Title: TDH3 – Glyceraldehyde-3-phosphate dehydrogenase, Candida albicans

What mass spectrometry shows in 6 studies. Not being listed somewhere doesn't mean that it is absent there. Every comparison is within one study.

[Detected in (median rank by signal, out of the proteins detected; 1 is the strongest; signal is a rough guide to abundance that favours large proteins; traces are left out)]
  bone marrow-derived macrophages (Mus musculus with Candida albicans); rank 8 of 9300 (1 study)
  cultured cells; rank 7 of 3300 (3 studies, 1 to 15)

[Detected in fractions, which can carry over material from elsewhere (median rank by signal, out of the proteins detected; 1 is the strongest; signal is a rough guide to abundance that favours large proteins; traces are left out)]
  biofilm, extracellular vesicles; rank 8 of 400 (1 study)
  cultured cells, mitochondria; rank 82 of 2000 (1 study)

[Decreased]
  Spider medium vs YNB minimal medium [Candida albicans SC5314 cells]: 1.9-fold (n=4)